## AKAP9 – A-kinase anchoring protein 9 in Sus scrofa [A0A287A579]

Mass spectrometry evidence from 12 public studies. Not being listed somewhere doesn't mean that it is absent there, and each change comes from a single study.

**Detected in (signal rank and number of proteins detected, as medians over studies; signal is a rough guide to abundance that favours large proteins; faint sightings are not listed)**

• granulosa cells [#1100 of 3700 (2 studies, 550 to 1600)]
• endometrium [#1600 of 5100 (1 study)]
• left ventricle [#1600 of 5000 (1 study)]
• right atrium [#1600 of 5200 (1 study)]
• left atrium [#2000 of 5200 (1 study)]
• anterior pituitary cells [#2300 of 6400 (1 study)]
• right ventricle [#2200 of 5000 (1 study)]
• pancreas [#2600 of 6500 (2 studies, 2200 to 2900)]
• ileum [#1800 of 3300 (1 study)]
• cecum [#1900 of 3500 (1 study)]
• jejunum [#1900 of 3500 (1 study)]
• pancreatic ductal organoids [#3200 of 8300 (1 study)]
• duodenum [#2100 of 3500 (1 study)]
• pituitary gland [#3300 of 6400 (1 study)]
• liver [#3700 of 5600 (1 study)]

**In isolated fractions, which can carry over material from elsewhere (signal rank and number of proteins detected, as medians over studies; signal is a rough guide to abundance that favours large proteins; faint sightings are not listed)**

• kidney, cytosol [#310 of 1600 (1 study)]